# Tpcn1 (Two pore calcium channel protein 1) in Mus musculus

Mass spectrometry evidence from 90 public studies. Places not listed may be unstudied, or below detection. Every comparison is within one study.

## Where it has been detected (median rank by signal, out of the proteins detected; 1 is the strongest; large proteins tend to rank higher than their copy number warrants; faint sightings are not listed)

- kidney tubules — no. 1600 of 6100 (2 studies)
- reticulocytes — no. 1100 of 2000 (1 study)
- glomerulus — no. 2000 of 5100 (2 studies, 1000 to 2900)
- podocytes — no. 2200 of 5500 (2 studies, 2000 to 2500)
- hepatoma cells — no. 2900 of 8600 (1 study)
- kidney glomerulus — no. 3400 of 8800 (1 study)
- IMG microglial cells — no. 3300 of 7700 (2 studies, 2400 to 4100)
- glomeruli — no. 3700 of 9700 (1 study)
- bone marrow — no. 3000 of 6200 (1 study)
- glomerular endothelial cells — no. 2600 of 4000 (1 study)
- large intestine — no. 3600 of 7300 (1 study)
- MIN6 cells — no. 4000 of 8300 (1 study)
- microglia — no. 3700 of 7200 (4 studies, 3500 to 4400)
- brown adipose tissue — no. 4000 of 7900 (1 study)
- kidney — no. 3700 of 6600 (13 studies, middle half 3300 to 4100)
- dorsal root ganglion — no. 4300 of 8800 (2 studies, 4100 to 4500)
- sciatic nerve — no. 3800 of 7000 (3 studies, 3700 to 4000)
- hippocampus — no. 3800 of 6800 (1 study)
- spinal cord macrophages — no. 4300 of 8400 (1 study)
- cortex — no. 3800 of 6700 (1 study)
- subcutaneous white adipose tissue — no. 3700 of 6100 (1 study)
- spleen — no. 4200 of 7800 (2 studies, 3300 to 5100)
- intestinal epithelial cells — no. 4000 of 7300 (1 study)
- liver — no. 3700 of 5800 (15 studies, middle half 3100 to 3900)
- hippocampal neurons — no. 4200 of 7300 (2 studies, 3700 to 4600)
- CD4+ T cells — no. 4300 of 7500 (2 studies, 3300 to 5200)
- lung — no. 4600 of 8500 (4 studies, 3000 to 5100)
- preosteoclasts — no. 3800 of 5600 (1 study)
- hematopoietic progenitor cells — no. 4100 of 6600 (1 study)
- liver sinusoidal endothelial cells — no. 4200 of 6500 (1 study)
- stomach — no. 4300 of 7100 (1 study)
- Th17 cells — no. 4000 of 6000 (1 study)
- gonadal white adipocytes — no. 4600 of 7600 (1 study)
- BV-2 cells — no. 4800 of 8100 (1 study)
- visceral adipose tissue — no. 5100 of 8700 (1 study)
- gonadal adipose tissue — no. 4400 of 6400 (1 study)
- subcutaneous adipose tissue — no. 5200 of 8700 (1 study)
- astrocytes — no. 4600 of 6800 (2 studies, 4100 to 5200)
- ML-1 cells — no. 4700 of 7000 (1 study)
- forebrain — no. 4900 of 7600 (1 study)
- thoracic aorta — no. 5000 of 7900 (1 study)
- cortical neurons — no. 4700 of 6900 (1 study)
- CD8 T cells — no. 4700 of 6800 (2 studies, 4500 to 4900)
- brain endothelial cells — no. 4900 of 7200 (1 study)
- Neuro-2a cells — no. 4900 of 7200 (2 studies, 4800 to 5000)
- colon — no. 5600 of 9400 (2 studies, 4900 to 6200)
- colon epithelial cells — no. 4800 of 6800 (1 study)
- brain — no. 4900 of 7300 (4 studies, 3400 to 6400)
- cultured microglia — no. 4900 of 7000 (1 study)
- fibroblasts — no. 5400 of 7900 (1 study)
- spinal cord stem cell cultures — no. 5400 of 7700 (1 study)
- striatum — no. 6000 of 8800 (1 study)

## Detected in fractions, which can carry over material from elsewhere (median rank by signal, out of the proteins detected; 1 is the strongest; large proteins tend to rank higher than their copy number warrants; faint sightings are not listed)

- bone marrow, membranes — no. 2400 of 8500 (1 study)

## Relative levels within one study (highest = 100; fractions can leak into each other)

- kidney 100, liver 66, brain 54
- kidney 100, liver 54, brain 49
- fractions of 4T1 cells: 2800 g pellet 100, large extracellular vesicles 35, blebbisomes 34, small extracellular vesicles 30, down to motile vesicles 25

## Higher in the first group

- splenic CD23+ B cells from mice, purified and stimulated in vitro; TLR9 ligand added vs none, in wild-type B cells stimulated with anti-IgM and anti-CD40: 1.4x (n=4)
- B cells purified from lymph nodes of adult C57BL/6 mice; anti-CD40 (40 h) vs naive: quantified only in CD40 (n=3)
- single pre-implantation mouse embryos; mTOR inhibitor (5 days) vs normal E4.5: 4.7x (n=4)
- mouse embryonic fibroblasts and early iPSC colonies during reprogramming with Yamanaka factors; day 3 vs day 0 of reprogramming, wild-type: 1.8x (n=3)
- mouse embryonic fibroblasts and early iPSC colonies during reprogramming with Yamanaka factors; day 3 vs day 0 of reprogramming, CYLD-deficient: 2.4x (n=3)

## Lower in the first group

- splenic follicular B cells from mice, sorted and activated in culture with anti-IgM and IL-4 for 24 h; Myc knockout vs control: 1.6x (n=3)
- primary B cells from mouse lymph nodes; activated vs naive: 3.5x (n=3)
- single pre-implantation mouse embryos; FOXO inhibitor vs none, both with L-carnitine under mTOR inhibitor for 5 days: 4.5x (n=5)
- EpCAM+ colonic epithelial cells sorted from distal colon of C57BL/6 mice; wild-type C. rodentium-attached cells (6 dpi) vs uninfected: 1.5x (n=3)
- immortalized adult-derived mouse microglial (IMG) cells; LPS (24 h) vs untreated, in wild type cells: 1.9x (n=3)
- immortalized adult-derived mouse microglial (IMG) cells; LPS (24 h) vs untreated, in Kdm5b knockout cells: 2.1x (n=3)
- immortalized mouse macrophages with CRISPR MARCKS knockout; LPS (24 h) vs untreated, in MARCKS knockout cells: 2.2x (n=3)
- intestinal epithelial cells isolated from the colon of mice; wild-type Citrobacter rodentium infection vs uninfected: 1.5x (n=2)
- cytoplasmic fraction of livers from 3-month-old C57BL/6 mice; hepatocyte-specific Atg7 knockout vs control: 2.2x
- primary hepatocytes isolated from liver of adult male C57BL/6NTac mice and 2D-cultured vs liver of adult male C57BL/6NTac mice; 24 h 2D culture of primary hepatocytes vs whole liver: quantified only in Liver (n=8)
- spleen of C57BL/6J mice; 4 weeks vs 1 week of age: 1.9x (n=10)

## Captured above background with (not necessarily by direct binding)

- anti-HA pull-downs from immortalized mouse embryonic fibroblasts; LysoTag lysosome IP vs mock IP, wild-type VPS35: 8.1x (n=6)

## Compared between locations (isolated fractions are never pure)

- Mus musculus; brain capillary fraction vs whole brain lysate: 9.3x higher (n=4)
- Mus musculus; kidney vs brain: 1.8x higher (n=2)
- Mus musculus; kidney vs brain: 2x higher (n=2)

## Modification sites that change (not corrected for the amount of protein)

- S797 phosphorylation (Q9EQJ0): muscle bundles of mice; compound 258 (30 min) vs vehicle (30 min): 2.5x higher (n=5)